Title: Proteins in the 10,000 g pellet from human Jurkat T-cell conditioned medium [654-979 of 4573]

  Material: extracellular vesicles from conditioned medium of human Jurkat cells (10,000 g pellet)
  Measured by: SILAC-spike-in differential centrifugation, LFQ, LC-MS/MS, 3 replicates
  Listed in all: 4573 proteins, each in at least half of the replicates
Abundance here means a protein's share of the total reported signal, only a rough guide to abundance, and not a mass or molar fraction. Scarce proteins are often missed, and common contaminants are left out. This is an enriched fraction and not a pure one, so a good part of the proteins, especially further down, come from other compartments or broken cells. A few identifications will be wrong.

HSPA4L (Heat shock 70 kDa protein 4L): 260 ppm, usual location: cytoplasm and nucleus; SART1 (U4/U6.U5 tri-snRNP-associated protein 1): 260 ppm, usual location: nucleus; EVL (Ena/VASP-like protein): 260 ppm, usual location: cytoplasm and cytoskeleton; SRSF6 (Serine/arginine-rich splicing factor 6): 260 ppm, usual location: nucleus; SEPTIN2 (Septin-2): 260 ppm, usual location: cytoplasm and cytoskeleton; PGM1 (Phosphoglucomutase-1): 260 ppm, usual location: cytoplasm; LTA4H (Leukotriene A-4 hydrolase): 260 ppm, usual location: cytoplasm; RPL27 (Large ribosomal subunit protein eL27): 260 ppm, usual location: cytoplasm and cytosol; TTLL12 (Tubulin--tyrosine ligase-like protein 12): 260 ppm, usual location: cytoplasm and midbody; PDCD10 (Programmed cell death protein 10): 260 ppm, usual location: cytoplasm and Golgi.
FUBP1 (Far upstream element-binding protein 1): 260 ppm, usual location: nucleus; CSNK2A2 (Casein kinase II subunit alpha'): 260 ppm, usual location: nucleus and cytoplasm; KIF11 (Kinesin-like protein KIF11): 250 ppm, usual location: cytoplasm and cytoskeleton; U2AF2 (Splicing factor U2AF 65 kDa subunit): 250 ppm, usual location: nucleus; STRAP (Serine-threonine kinase receptor-associated protein): 250 ppm, usual location: cytoplasm and nucleus; SF3B1 (Splicing factor 3B subunit 1): 250 ppm, usual location: nucleus; EFTUD2 (116 kDa U5 small nuclear ribonucleoprotein component): 250 ppm, usual location: nucleus; TRAF5 (TNF receptor-associated factor 5): 250 ppm, usual location: cytoplasm and cytosol; CDCA8 (Borealin): 250 ppm, usual location: nucleus and nucleolus; VDAC2 (Non-selective voltage-gated ion channel VDAC2): 250 ppm, usual location: mitochondrion and membrane.
VASP (Vasodilator-stimulated phosphoprotein): 250 ppm, usual location: cytoplasm and cytoskeleton; GLOD4 (Glyoxalase domain-containing protein 4): 250 ppm, usual location: mitochondrion; TAF15 (TATA-binding protein-associated factor 2N): 250 ppm, usual location: nucleus and cytoplasm; SNX1 (Sorting nexin-1): 250 ppm, usual location: endosome membrane and Golgi; DDX6 (Probable ATP-dependent RNA helicase DDX6): 250 ppm, usual location: cytoplasm and p-body; PTPN11 (Tyrosine-protein phosphatase non-receptor type 11): 250 ppm, usual location: cytoplasm and nucleus; DDX17 (Probable ATP-dependent RNA helicase DDX17): 250 ppm, usual location: nucleus and nucleolus; PSMB5 (Proteasome subunit beta type-5): 250 ppm, usual location: cytoplasm and nucleus; PRKCSH (Glucosidase 2 subunit beta): 250 ppm, usual location: endoplasmic reticulum; DNAJB1 (DnaJ homolog subfamily B member 1): 250 ppm, usual location: cytoplasm and nucleus.
ACAA2 (3-ketoacyl-CoA thiolase, mitochondrial): 240 ppm, usual location: mitochondrion; DDX21 (Nucleolar RNA helicase 2): 240 ppm, usual location: nucleus and nucleolus; USP47 (Ubiquitin carboxyl-terminal hydrolase 47): 240 ppm, usual location: cytoplasm; TSPAN7 (Tetraspanin-7): 240 ppm, usual location: membrane; CHORDC1 (Cysteine and histidine-rich domain-containing protein 1): 240 ppm; LNPEP (Leucyl-cystinyl aminopeptidase): 240 ppm, usual location: cell membrane and secreted; PRPS2 (Ribose-phosphate pyrophosphokinase 2): 240 ppm; ROCK2 (Rho-associated protein kinase 2): 240 ppm, usual location: cytoplasm and cell membrane; KIFC1 (Kinesin-like protein KIFC1): 240 ppm, usual location: nucleus and cytoplasm; COPS4 (COP9 signalosome complex subunit 4): 240 ppm, usual location: cytoplasm and nucleus.
OXSR1 (Serine/threonine-protein kinase OSR1): 240 ppm, usual location: cytoplasm; PRDX3 (Thioredoxin-dependent peroxide reductase, mitochondrial): 240 ppm, usual location: mitochondrion and cytoplasm; ACSL4 (Long-chain-fatty-acid--CoA ligase 4): 240 ppm, usual location: mitochondrion and peroxisome; CBL (E3 ubiquitin-protein ligase CBL): 240 ppm, usual location: cytoplasm and cell membrane; RRAS2 (Ras-related protein R-Ras2): 240 ppm, usual location: cell membrane and Golgi; PLEC (Plectin): 240 ppm, usual location: cytoplasm and cytoskeleton; HSD17B4 (Peroxisomal multifunctional enzyme type 2): 230 ppm, usual location: peroxisome; PIP4K2A (Phosphatidylinositol 5-phosphate 4-kinase type-2 alpha): 230 ppm, usual location: cell membrane and nucleus; SH3GL1 (Endophilin-A2): 230 ppm, usual location: cytoplasm and early endosome membrane; PYGB (Glycogen phosphorylase, brain form): 230 ppm.
CAPN1 (Calpain-1 catalytic subunit): 230 ppm, usual location: cytoplasm and cell membrane; EIF2S2 (Eukaryotic translation initiation factor 2 subunit 2): 230 ppm, usual location: cytoplasm and cytosol; SEPTIN11 (Septin-11): 230 ppm, usual location: cytoplasm and cytoskeleton; ETF1 (Eukaryotic peptide chain release factor subunit 1): 230 ppm, usual location: cytoplasm; ADSS2 (Adenylosuccinate synthetase isozyme 2): 230 ppm, usual location: cytoplasm and mitochondrion; RPS24 (Small ribosomal subunit protein eS24): 230 ppm, usual location: cytoplasm and nucleus; KCNAB2 (Voltage-gated potassium channel subunit beta-2): 230 ppm, usual location: cytoplasm and membrane; CNN3 (Calponin-3): 230 ppm; FDFT1 (Squalene synthase): 230 ppm, usual location: endoplasmic reticulum; HNRNPH3 (Heterogeneous nuclear ribonucleoprotein H3): 230 ppm, usual location: nucleus.
PI4KA (Phosphatidylinositol 4-kinase alpha): 230 ppm, usual location: cytoplasm and cell membrane; SCRIB (Protein scribble homolog): 230 ppm, usual location: cell membrane and cell junction; ARHGAP17 (Rho GTPase-activating protein 17): 230 ppm, usual location: membrane and cytoplasm; PSMC1 (26S proteasome regulatory subunit 4): 230 ppm, usual location: cytoplasm and nucleus; TJP2 (Tight junction protein 2): 230 ppm, usual location: cell junction and adherens junction; SMC3 (Structural maintenance of chromosomes protein 3): 230 ppm, usual location: nucleus and chromosome; PPP2R2A (Serine/threonine-protein phosphatase 2A 55 kDa regulatory subunit B alpha isoform): 230 ppm; ANP32A (Acidic leucine-rich nuclear phosphoprotein 32 family member A): 230 ppm, usual location: nucleus and cytoplasm; LGALS9 (Galectin-9): 230 ppm, usual location: cytoplasm and nucleus; FEN1 (Flap endonuclease 1): 230 ppm, usual location: nucleus and nucleolus.
LIMA1 (LIM domain and actin-binding protein 1): 230 ppm, usual location: cytoplasm and cell junction; HARS1 (Histidine--tRNA ligase, cytoplasmic): 230 ppm, usual location: cytoplasm; KPNA3 (Importin subunit alpha-4): 230 ppm, usual location: cytoplasm and nucleus; PTMA (Prothymosin alpha): 220 ppm, usual location: nucleus; RFTN1 (Raftlin): 220 ppm, usual location: cell membrane and cytoplasm; PLEK (Pleckstrin): 220 ppm; PTBP1 (Polypyrimidine tract-binding protein 1): 220 ppm, usual location: nucleus; CARHSP1 (Calcium-regulated heat-stable protein 1): 220 ppm, usual location: cytoplasm and p-body; UQCRC1 (Cytochrome b-c1 complex subunit 1, mitochondrial): 220 ppm, usual location: mitochondrion; ARHGEF6 (Rho guanine nucleotide exchange factor 6): 220 ppm, usual location: cell projection and lamellipodium.
FARSB (Phenylalanine--tRNA ligase beta subunit): 220 ppm, usual location: cytoplasm; CHMP4A (Charged multivesicular body protein 4a): 220 ppm, usual location: cytoplasmic vesicle membrane and late endosome membrane; RP2 (Protein XRP2): 220 ppm, usual location: cell membrane and cell projection; UPF1 (Regulator of nonsense transcripts 1): 220 ppm, usual location: cytoplasm and p-body; PSMD10 (26S proteasome non-ATPase regulatory subunit 10): 220 ppm, usual location: cytoplasm and nucleus; PPP5C (Serine/threonine-protein phosphatase 5): 220 ppm, usual location: nucleus and cytoplasm; SLC12A2 (Solute carrier family 12 member 2): 220 ppm, usual location: basolateral cell membrane; ARHGAP15 (Rho GTPase-activating protein 15): 220 ppm, usual location: cytoplasm and membrane; PLIN3 (Perilipin-3): 220 ppm, usual location: lipid droplet and endosome membrane; DDX46 (Probable ATP-dependent RNA helicase DDX46): 220 ppm, usual location: nucleus and cajal body.
RCSD1 (CapZ-interacting protein): 220 ppm; EIF3I (Eukaryotic translation initiation factor 3 subunit I): 220 ppm, usual location: cytoplasm; RANGAP1 (Ran GTPase-activating protein 1): 220 ppm, usual location: cytoplasm and nucleus; PSAP (Prosaposin): 220 ppm, usual location: lysosome and secreted; HNRNPAB (Heterogeneous nuclear ribonucleoprotein A/B): 220 ppm, usual location: nucleus and cytoplasm; SMS (Spermine synthase): 220 ppm; PDIA6 (Protein disulfide-isomerase A6): 220 ppm, usual location: endoplasmic reticulum and cell membrane; RPA1 (Replication protein A 70 kDa DNA-binding subunit): 220 ppm, usual location: nucleus and pml body; IMMT (MICOS complex subunit MIC60): 220 ppm, usual location: mitochondrion; PARP1 (Poly [ADP-ribose] polymerase 1): 220 ppm, usual location: chromosome and nucleus.
DTYMK (Thymidylate kinase): 220 ppm; DDAH2 (Putative hydrolase DDAH2): 220 ppm, usual location: cytoplasm and mitochondrion; TSG101 (Tumor susceptibility gene 101 protein): 220 ppm, usual location: cytoplasm and early endosome membrane; SERINC5 (Serine incorporator 5): 220 ppm, usual location: cell membrane and cytoplasm; GRK6 (G protein-coupled receptor kinase 6): 220 ppm, usual location: membrane; PFDN1 (Prefoldin subunit 1): 220 ppm; PPP1R18 (Phostensin): 220 ppm, usual location: cytoplasm and cytoskeleton; STAT1 (Signal transducer and activator of transcription 1-alpha/beta): 210 ppm, usual location: cytoplasm and nucleus; CD4 (T-cell surface glycoprotein CD4): 210 ppm, usual location: cell membrane; RPL30 (Large ribosomal subunit protein eL30): 210 ppm, usual location: cytoplasm.
DOCK7 (Dedicator of cytokinesis protein 7): 210 ppm, usual location: cell projection and axon; CCDC88A (Girdin): 210 ppm, usual location: cell membrane and cytoplasm; SF3A1 (Splicing factor 3A subunit 1): 210 ppm, usual location: nucleus; SUB1 (Activated RNA polymerase II transcriptional coactivator p15): 210 ppm, usual location: nucleus; IST1 (IST1 homolog): 210 ppm, usual location: cytoplasmic vesicle and cytoplasm; NFKB1 (Nuclear factor NF-kappa-B p105 subunit): 210 ppm, usual location: cytoplasm and nucleus; ACO2 (Aconitate hydratase, mitochondrial): 210 ppm, usual location: mitochondrion; NIT2 (Omega-amidase NIT2): 210 ppm, usual location: cytoplasm; HSPA1A/HSPA1B (Heat shock 70 kDa protein 1A): 210 ppm, usual location: cytoplasm and nucleus; EIF4B (Eukaryotic translation initiation factor 4B): 210 ppm.
MOB1A (MOB kinase activator 1A): 210 ppm; DOCK11 (Dedicator of cytokinesis protein 11): 210 ppm; CTNNA1 (Catenin alpha-1): 210 ppm, usual location: cytoplasm and cytoskeleton; PPP3CA (Protein phosphatase 3 catalytic subunit alpha): 210 ppm, usual location: cytoplasm and cell membrane; DNAJC5 (DnaJ homolog subfamily C member 5): 210 ppm, usual location: cytoplasm and cytosol; PGLS (6-phosphogluconolactonase): 210 ppm, usual location: cytoplasm; ICAM1 (Intercellular adhesion molecule 1): 210 ppm, usual location: membrane; STUB1 (E3 ubiquitin-protein ligase CHIP): 210 ppm, usual location: cytoplasm and nucleus; TYMS (Thymidylate synthase): 210 ppm, usual location: nucleus and cytoplasm; ELAVL1 (ELAV-like protein 1): 210 ppm, usual location: cytoplasm and nucleus.
CD3G (T-cell surface glycoprotein CD3 gamma chain): 210 ppm, usual location: cell membrane; LRRFIP2 (Leucine-rich repeat flightless-interacting protein 2): 210 ppm; ATP2B1 (Plasma membrane calcium-transporting ATPase 1): 210 ppm, usual location: cell membrane and basolateral cell membrane; SRSF1 (Serine/arginine-rich splicing factor 1): 210 ppm, usual location: cytoplasm and nucleus; SMARCC1 (SWI/SNF complex subunit SMARCC1): 210 ppm, usual location: nucleus and cytoplasm; RAP2B (Ras-related protein Rap-2b): 210 ppm, usual location: recycling endosome membrane; AIP (AH receptor-interacting protein): 210 ppm, usual location: cytoplasm; HIP1R (Huntingtin-interacting protein 1-related protein): 200 ppm, usual location: cytoplasm and perinuclear region; CCT6B (T-complex protein 1 subunit zeta-2): 200 ppm, usual location: cytoplasm; COX4I1 (Cytochrome c oxidase subunit 4 isoform 1, mitochondrial): 200 ppm, usual location: mitochondrion.
RPL17 (Large ribosomal subunit protein uL22): 200 ppm, usual location: cytoplasm; COPS3 (COP9 signalosome complex subunit 3): 200 ppm, usual location: cytoplasm and nucleus; CORO7 (Coronin-7): 200 ppm, usual location: Golgi and cytoplasmic vesicle; PIK3R1 (Phosphatidylinositol 3-kinase regulatory subunit alpha): 200 ppm; EXOC4 (Exocyst complex component 4): 200 ppm, usual location: midbody and midbody ring; TRIP13 (Pachytene checkpoint protein 2 homolog): 200 ppm; TXNL1 (Thioredoxin-like protein 1): 200 ppm, usual location: cytoplasm and nucleus; LMAN1 (Protein ERGIC-53): 200 ppm, usual location: endoplasmic reticulum and Golgi; TPD52 (Tumor protein D52): 200 ppm; HCFC1 (Host cell factor 1): 200 ppm, usual location: cytoplasm and nucleus.
HMGCS1 (Hydroxymethylglutaryl-CoA synthase, cytoplasmic): 200 ppm, usual location: cytoplasm; PSMB4 (Proteasome subunit beta type-4): 200 ppm, usual location: cytoplasm and nucleus; PEPD (Xaa-Pro dipeptidase): 200 ppm; DAAM1 (Disheveled-associated activator of morphogenesis 1): 200 ppm, usual location: cytoplasm and cytoskeleton; GCN1 (Stalled ribosome sensor GCN1): 200 ppm, usual location: cytoplasm; MAPK1 (Mitogen-activated protein kinase 1): 200 ppm, usual location: cytoplasm and cytoskeleton; ANO6 (Anoctamin-6): 200 ppm, usual location: cell membrane; CXCR4 (C-X-C chemokine receptor type 4): 200 ppm, usual location: cell membrane and cell junction; COPG1 (Coatomer subunit gamma-1): 190 ppm, usual location: cytoplasm and Golgi; ACAP1 (Arf-GAP with coiled-coil, ANK repeat and PH domain-containing protein 1): 190 ppm, usual location: recycling endosome membrane.
PALM2AKAP2 (PALM2-AKAP2 fusion protein): 190 ppm, usual location: apical cell membrane; CD1B (T-cell surface glycoprotein CD1b): 190 ppm, usual location: cell membrane and endosome membrane; SRP72 (Signal recognition particle subunit SRP72): 190 ppm, usual location: cytoplasm and endoplasmic reticulum; HPRT1 (Hypoxanthine-guanine phosphoribosyltransferase): 190 ppm, usual location: cytoplasm; LANCL1 (Glutathione S-transferase LANCL1): 190 ppm, usual location: cytoplasm and cell membrane; UAP1 (UDP-N-acetylhexosamine pyrophosphorylase): 190 ppm, usual location: cytoplasm and cytosol; DIAPH2 (Protein diaphanous homolog 2): 190 ppm, usual location: cytoplasm and cytosol; PSMA5 (Proteasome subunit alpha type-5): 190 ppm, usual location: cytoplasm and nucleus; ERP29 (Endoplasmic reticulum resident protein 29): 190 ppm, usual location: endoplasmic reticulum and melanosome; AIMP2 (Aminoacyl tRNA synthase complex-interacting multifunctional protein 2): 190 ppm, usual location: cytoplasm and cytosol.
PPAT (Amidophosphoribosyltransferase): 190 ppm; GLRX3 (Glutaredoxin-3): 190 ppm, usual location: cytoplasm and cytosol; PRKAA1 (5'-AMP-activated protein kinase catalytic subunit alpha-1): 190 ppm, usual location: cytoplasm and nucleus; GNA15 (Guanine nucleotide-binding protein subunit alpha-15): 190 ppm; RPN2 (Dolichyl-diphosphooligosaccharide--protein glycosyltransferase subunit 2): 190 ppm, usual location: endoplasmic reticulum; UQCRC2 (Cytochrome b-c1 complex subunit 2, mitochondrial): 190 ppm, usual location: mitochondrion; SSRP1 (FACT complex subunit SSRP1): 190 ppm, usual location: nucleus and nucleolus; PTPRA (Receptor-type tyrosine-protein phosphatase alpha): 190 ppm, usual location: cell membrane and cell junction; UBE2V2 (Ubiquitin-conjugating enzyme E2 variant 2): 190 ppm; GSS (Glutathione synthetase): 190 ppm.
SLC16A1 (Monocarboxylate transporter 1): 190 ppm, usual location: cell membrane and basolateral cell membrane; ATP6V1E1 (V-type proton ATPase subunit E 1): 190 ppm, usual location: apical cell membrane and cytoplasmic vesicle; PPP2R1B (Serine/threonine-protein phosphatase 2A 65 kDa regulatory subunit A beta isoform): 190 ppm; CRKL (Crk-like protein): 190 ppm; PRDX5 (Peroxiredoxin-5, mitochondrial): 190 ppm, usual location: mitochondrion and cytoplasm; TUBB2B (Tubulin beta-2B chain): 190 ppm, usual location: cytoplasm and cytoskeleton; RAB21 (Ras-related protein Rab-21): 190 ppm, usual location: endoplasmic reticulum and Golgi; ME2 (NAD-dependent malic enzyme, mitochondrial): 190 ppm, usual location: mitochondrion; LAMP1 (Lysosome-associated membrane glycoprotein 1): 190 ppm, usual location: lysosome and endosome membrane; SNRPD2 (Small nuclear ribonucleoprotein Sm D2): 190 ppm, usual location: cytoplasm and cytosol.
G3BP1 (Ras GTPase-activating protein-binding protein 1): 190 ppm, usual location: cytoplasm and cytosol; ATL3 (Atlastin-3): 190 ppm, usual location: endoplasmic reticulum; SRRT (Serrate RNA effector molecule homolog): 190 ppm, usual location: nucleus and nucleoplasm; CHD4 (Chromodomain-helicase-DNA-binding protein 4): 180 ppm, usual location: nucleus and cytoplasm; UNC45A (Protein unc-45 homolog A): 180 ppm, usual location: cytoplasm and perinuclear region; CRLF3 (Cytokine receptor-like factor 3): 180 ppm, usual location: cytoplasm; KIF2C (Kinesin-like protein KIF2C): 180 ppm, usual location: cytoplasm and cytoskeleton; U2AF1 (Splicing factor U2AF 35 kDa subunit): 180 ppm, usual location: nucleus; AKR7A2 (Aflatoxin B1 aldehyde reductase member 2): 180 ppm, usual location: mitochondrion and Golgi; PSMD8 (26S proteasome non-ATPase regulatory subunit 8): 180 ppm.
PSMB8 (Proteasome subunit beta type-8): 180 ppm, usual location: cytoplasm and nucleus; GOT1 (Aspartate aminotransferase, cytoplasmic): 180 ppm, usual location: cytoplasm; NIBAN1 (Protein Niban 1): 180 ppm, usual location: cytoplasm and membrane; SMCHD1 (Structural maintenance of chromosomes flexible hinge domain-containing protein 1): 180 ppm, usual location: chromosome; HBS1L (HBS1-like protein): 180 ppm, usual location: cytoplasm; CTBP1 (C-terminal-binding protein 1): 180 ppm, usual location: cytoplasm and nucleus; AGL (Glycogen debranching enzyme): 180 ppm, usual location: cytoplasm; ATP6V1A (V-type proton ATPase catalytic subunit A): 180 ppm, usual location: cytoplasm and cytosol; EIF3M (Eukaryotic translation initiation factor 3 subunit M): 180 ppm, usual location: cytoplasm; STOM (Stomatin): 180 ppm, usual location: cell membrane and cytoplasm.
SRC (Proto-oncogene tyrosine-protein kinase Src): 180 ppm, usual location: cell membrane and mitochondrion; DDX19A/DDX19B (ATP-dependent RNA helicase DDX19A): 180 ppm, usual location: cytoplasm and nucleus; ILF3 (Interleukin enhancer-binding factor 3): 180 ppm, usual location: nucleus and nucleolus; SMARCA5 (SWI/SNF-related matrix-associated actin-dependent regulator of chromatin subfamily A member 5): 180 ppm, usual location: nucleus and chromosome; RPL13A (Large ribosomal subunit protein uL13): 180 ppm, usual location: cytoplasm; PGM2 (Phosphopentomutase): 180 ppm, usual location: cytoplasm and cytosol; CARS1 (Cysteine--tRNA ligase, cytoplasmic): 180 ppm, usual location: cytoplasm; USO1 (General vesicular transport factor p115): 180 ppm, usual location: cytoplasm and cytosol; SCAMP3 (Secretory carrier-associated membrane protein 3): 180 ppm, usual location: membrane; PLS1 (Plastin-1): 180 ppm, usual location: cytoplasm and cell projection.
STK26 (Serine/threonine-protein kinase 26): 180 ppm, usual location: cytoplasm and Golgi; SH3KBP1 (SH3 domain-containing kinase-binding protein 1): 180 ppm, usual location: cytoplasm and cytoskeleton; WDR7 (WD repeat-containing protein 7): 180 ppm; PLPBP (Pyridoxal phosphate homeostasis protein): 180 ppm; EIF1AY (Eukaryotic translation initiation factor 1A, Y-chromosomal): 180 ppm, usual location: cytoplasm; VPS28 (Vacuolar protein sorting-associated protein 28 homolog): 180 ppm, usual location: cell membrane and late endosome membrane; TRBC1/TRB/TRBC2 (T cell receptor beta constant 1): 180 ppm, usual location: cell membrane; ARCN1 (Coatomer subunit delta): 180 ppm, usual location: cytoplasm and Golgi; FMC1/LUC7L2 (Protein FMC1 homolog): 180 ppm, usual location: mitochondrion; GRK2 (Beta-adrenergic receptor kinase 1): 180 ppm, usual location: cytoplasm and cell membrane.
NCSTN (Nicastrin): 180 ppm, usual location: membrane and cytoplasmic vesicle membrane; PITPNB (Phosphatidylinositol transfer protein beta isoform): 170 ppm, usual location: Golgi and endoplasmic reticulum; EDC4 (Enhancer of mRNA-decapping protein 4): 170 ppm, usual location: cytoplasm and p-body; CAPRIN1 (Caprin-1): 170 ppm, usual location: cytoplasm and cytoplasmic ribonucleoprotein granule; CD2AP (CD2-associated protein): 170 ppm, usual location: cytoplasm and cytoskeleton; ARHGEF7 (Rho guanine nucleotide exchange factor 7): 170 ppm, usual location: cell junction and focal adhesion; JPT1 (Jupiter microtubule associated homolog 1): 170 ppm, usual location: nucleus and cytoplasm; RPA2 (Replication protein A 32 kDa subunit): 170 ppm, usual location: nucleus and pml body; RAC2 (Ras-related C3 botulinum toxin substrate 2): 170 ppm, found in 2 of 3, usual location: cytoplasm; MICAL3 ([F-actin]-monooxygenase MICAL3): 170 ppm, usual location: cytoplasm and cell cortex.
PLAA (Phospholipase A-2-activating protein): 170 ppm, usual location: nucleus and cytoplasm; SLAMF6 (SLAM family member 6): 170 ppm, usual location: cell membrane; APBB1IP (Amyloid beta A4 precursor protein-binding family B member 1-interacting protein): 170 ppm, usual location: cell membrane and cell projection; EPS15L1 (Epidermal growth factor receptor substrate 15-like 1): 170 ppm, usual location: cell membrane and nucleus; NRDC (Nardilysin): 170 ppm, usual location: mitochondrion and cell projection; UCHL3 (Ubiquitin carboxyl-terminal hydrolase isozyme L3): 170 ppm, usual location: cytoplasm; EIF4A2 (Eukaryotic initiation factor 4A-II): 170 ppm; RPL9 (Large ribosomal subunit protein uL6): 170 ppm, usual location: cytoplasm; CD81 (CD81 antigen): 170 ppm, usual location: cell membrane and basolateral cell membrane; USP9X (Ubiquitin carboxyl-terminal hydrolase 9X): 170 ppm, usual location: cytoplasm and cytosol.
SF3A3 (Splicing factor 3A subunit 3): 170 ppm, usual location: nucleus; RPS23 (Small ribosomal subunit protein uS12): 170 ppm, usual location: cytoplasm and cytosol; PKN1 (Serine/threonine-protein kinase N1): 170 ppm, usual location: cytoplasm and nucleus; PTPRK (Receptor-type tyrosine-protein phosphatase kappa): 170 ppm, usual location: cell junction and adherens junction; STK39 (STE20/SPS1-related proline-alanine-rich protein kinase): 170 ppm, usual location: cytoplasm and nucleus; ATP2A2 (Sarcoplasmic/endoplasmic reticulum calcium ATPase 2): 170 ppm, usual location: endoplasmic reticulum and sarcoplasmic reticulum membrane; CS (Citrate synthase, mitochondrial): 170 ppm, usual location: mitochondrion; POLR2H (DNA-directed RNA polymerases I, II, and III subunit RPABC3): 170 ppm, usual location: nucleus and nucleolus; PMVK (Phosphomevalonate kinase): 170 ppm, usual location: cytoplasm and cytosol; C2CD5 (C2 domain-containing protein 5): 170 ppm, usual location: cytoplasmic vesicle membrane and cytoplasm.
TXNDC17 (Thioredoxin domain-containing protein 17): 170 ppm, usual location: cytoplasm; MPZL1 (Myelin protein zero-like protein 1): 170 ppm, usual location: membrane; PSD4 (PH and SEC7 domain-containing protein 4): 170 ppm, usual location: cell membrane and cell projection; SLC2A1 (Solute carrier family 2, facilitated glucose transporter member 1): 170 ppm, usual location: cell membrane and melanosome; RANBP1 (Ran-specific GTPase-activating protein): 170 ppm; PSMC4 (26S proteasome regulatory subunit 6B): 170 ppm, usual location: cytoplasm and nucleus; UBE2M (NEDD8-conjugating enzyme Ubc12): 170 ppm; AP2M1 (AP-2 complex subunit mu): 170 ppm, usual location: cell membrane and membrane; LARP1 (La-related protein 1): 170 ppm, usual location: cytoplasm and cytoplasmic granule; NAPG (Gamma-soluble NSF attachment protein): 170 ppm, usual location: membrane and Golgi.
SFXN1 (Sideroflexin-1): 170 ppm, usual location: mitochondrion; BANF1 (Barrier-to-autointegration factor): 170 ppm, usual location: nucleus and chromosome; CROCC (Rootletin): 160 ppm, usual location: cytoplasm and cytoskeleton; RTRAF (RNA transcription, translation and transport factor protein): 160 ppm, usual location: nucleus and cytoplasm; BID (BH3-interacting domain death agonist): 160 ppm, usual location: cytoplasm and mitochondrion; LRRFIP1 (Leucine-rich repeat flightless-interacting protein 1): 160 ppm, usual location: nucleus and cytoplasm; C1QBP (Complement component 1 Q subcomponent-binding protein, mitochondrial): 160 ppm, usual location: mitochondrion and nucleus; ATP6V1G1 (V-type proton ATPase subunit G 1): 160 ppm, usual location: apical cell membrane; CHMP1A (Charged multivesicular body protein 1a): 160 ppm, usual location: cytoplasm and endosome membrane; CENPF (Centromere protein F): 160 ppm, usual location: cytoplasm and perinuclear region.
CAPNS1 (Calpain small subunit 1): 160 ppm, usual location: cytoplasm and cell membrane; LSM5 (U6 snRNA-associated Sm-like protein LSm5): 160 ppm, usual location: nucleus; ATG3 (Ubiquitin-like-conjugating enzyme ATG3): 160 ppm, usual location: cytoplasm; CLTA (Clathrin light chain A): 160 ppm, usual location: cytoplasmic vesicle membrane and membrane; IPO9 (Importin-9): 160 ppm, usual location: cytoplasm and nucleus; PIP4K2B (Phosphatidylinositol 5-phosphate 4-kinase type-2 beta): 160 ppm, usual location: endoplasmic reticulum and cell membrane; RPS25 (Small ribosomal subunit protein eS25): 160 ppm, usual location: cytoplasm; LMNB2 (Lamin-B2): 160 ppm, usual location: nucleus; SMC1A (Structural maintenance of chromosomes protein 1A): 160 ppm, usual location: nucleus and chromosome; NAMPT (Nicotinamide phosphoribosyltransferase): 160 ppm, usual location: nucleus and cytoplasm.
AP1G1 (AP-1 complex subunit gamma-1): 160 ppm, usual location: Golgi and cytoplasmic vesicle; BTF3 (Transcription factor BTF3): 160 ppm, usual location: cytoplasm and nucleus; LIG1 (DNA ligase 1): 160 ppm, usual location: nucleus; CBX3 (Chromobox protein homolog 3): 160 ppm, usual location: nucleus; OSBP (Oxysterol-binding protein 1): 160 ppm, usual location: cytoplasm and cytosol; NOP56 (Nucleolar protein 56): 160 ppm, usual location: nucleus and nucleolus; RAB14 (Ras-related protein Rab-14): 160 ppm, usual location: recycling endosome and early endosome membrane; PAIP1 (Polyadenylate-binding protein-interacting protein 1): 160 ppm, usual location: cytoplasm; HMGB1/HMGB1P1 (High mobility group protein B1): 160 ppm, usual location: nucleus and chromosome; PRKCB (Protein kinase C beta type): 160 ppm, usual location: cytoplasm and nucleus.
NEK9 (Serine/threonine-protein kinase Nek9): 160 ppm, usual location: cytoplasm and nucleus; RPL38 (Large ribosomal subunit protein eL38): 160 ppm, usual location: cytoplasm; SELPLG (P-selectin glycoprotein ligand 1): 160 ppm, usual location: membrane; SKP1 (S-phase kinase-associated protein 1): 160 ppm; CNOT1 (CCR4-NOT transcription complex subunit 1): 160 ppm, usual location: cytoplasm and p-body; MAT2A (S-adenosylmethionine synthase isoform type-2): 160 ppm; PSMB7 (Proteasome subunit beta type-7): 160 ppm, usual location: cytoplasm and nucleus; CTNNB1 (Catenin beta-1): 160 ppm, usual location: cytoplasm and nucleus; BZW2 (eIF5-mimic protein 1): 160 ppm, usual location: cytoplasm; ADRM1 (Proteasomal ubiquitin receptor ADRM1): 160 ppm, usual location: cytoplasm and nucleus.
LCP2 (Lymphocyte cytosolic protein 2): 160 ppm, usual location: cytoplasm; BLMH (Bleomycin hydrolase): 160 ppm, usual location: cytoplasm and cytoplasmic granule; GOLGA7 (Golgin subfamily A member 7): 160 ppm, usual location: Golgi; ACP1 (Low molecular weight phosphotyrosine protein phosphatase): 160 ppm, usual location: cytoplasm; HLA-B (HLA class I histocompatibility antigen, B alpha chain): 160 ppm, usual location: cell membrane and endoplasmic reticulum; PHB1 (Prohibitin 1): 150 ppm, usual location: mitochondrion and nucleus; ATXN2L (Ataxin-2-like protein): 150 ppm, usual location: membrane and cytoplasm; DGKA (Diacylglycerol kinase alpha): 150 ppm, usual location: cytoplasm and cytosol; IL16 (Pro-interleukin-16): 150 ppm, usual location: secreted and cytoplasm; WASF2 (Actin-binding protein WASF2): 150 ppm, usual location: cytoplasm and cytoskeleton.
EPHX2 (Bifunctional epoxide hydrolase 2): 150 ppm, usual location: cytoplasm and peroxisome; CCAR2 (Cell cycle and apoptosis regulator protein 2): 150 ppm, usual location: nucleus and cytoplasm; SF3B2 (Splicing factor 3B subunit 2): 150 ppm, usual location: nucleus; GAPVD1 (GTPase-activating protein and VPS9 domain-containing protein 1): 150 ppm, usual location: membrane and endosome; TBCD (Tubulin-specific chaperone D): 150 ppm, usual location: cell junction and tight junction; NPTN (Neuroplastin): 150 ppm, usual location: cell membrane and postsynaptic density.